BANF1 Barrier to autointegration factor 1, Chlorocebus sabaeus [A0A0D9R6W3]

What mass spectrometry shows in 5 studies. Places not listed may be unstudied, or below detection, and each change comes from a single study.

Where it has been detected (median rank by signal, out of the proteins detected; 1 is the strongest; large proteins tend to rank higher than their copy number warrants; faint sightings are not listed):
- COS-7 cells: #410 of 7900 (1 study)
- Vero E6 cells: #1400 of 5100 (2 studies, 440 to 2300)
- Vero E6 cells (Chlorocebus sabaeus with Severe acute respiratory syndrome coronavirus 2): #1300 of 4300 (4 studies, 480 to 2600)